PUP1 – proteasome endopeptidase complex in Candida albicans

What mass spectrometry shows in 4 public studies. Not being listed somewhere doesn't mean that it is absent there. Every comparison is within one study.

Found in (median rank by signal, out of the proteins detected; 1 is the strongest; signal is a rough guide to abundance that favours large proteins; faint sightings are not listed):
- cultured cells | #1400 of 3600 (3 studies, 740 to 2600)
- bone marrow-derived macrophages (Mus musculus with Candida albicans) | #4200 of 9300 (1 study)

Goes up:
- Lee medium vs YNB minimal medium, in Candida albicans SC5314 cells: 2.3x (n=4)
- gid4 deletion vs wild type, 15 min copper stress, in Candida albicans cells: 1.6x (n=3)
- gid4 deletion vs wild type, 60 min copper stress, in Candida albicans cells: 1.7x (n=2)